# Tspo GH02075p in Drosophila melanogaster

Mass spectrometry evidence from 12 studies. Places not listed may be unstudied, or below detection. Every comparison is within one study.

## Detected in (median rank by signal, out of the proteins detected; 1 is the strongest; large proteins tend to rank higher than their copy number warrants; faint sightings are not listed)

whole body [rank 860 of 4300 (2 studies, 800 to 920)]
head [rank 1300 of 5300 (3 studies, 740 to 2500)]
testis [rank 1400 of 5700 (1 study)]
larva [rank 1800 of 5100 (2 studies, 1300 to 2300)]
S2R+ cells [rank 1900 of 4200 (1 study)]
prepupa [rank 3400 of 6900 (1 study)]

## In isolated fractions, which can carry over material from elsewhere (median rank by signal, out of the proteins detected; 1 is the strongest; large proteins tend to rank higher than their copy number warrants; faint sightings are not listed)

Kc167 cells, nucleus [rank 26 of 3600 (1 study)]
S2 cells, lipid droplets [rank 320 of 4100 (1 study)]
L2-4 cells, final pellet [rank 290 of 3300 (1 study)]
L2-4 cells, membranes [rank 340 of 3900 (1 study)]
L2-4 cells, soluble nuclear extract [rank 500 of 3800 (1 study)]
L2-4 cells, chromatin [rank 740 of 3400 (1 study)]

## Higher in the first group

POLγ exonuclease-deficient mtDNA mutator vs tamas wild-type control, in fat body of third instar Drosophila melanogaster larvae: 6.1x (n=4)
POLγ exonuclease-deficient mtDNA mutator vs tamas wild-type control, in whole third instar Drosophila melanogaster larvae: 2x (n=4)

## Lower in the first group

P. entomophila infection (16 h) vs uninfected, in dissected guts of adult female Drosophila melanogaster: 2x (n=5)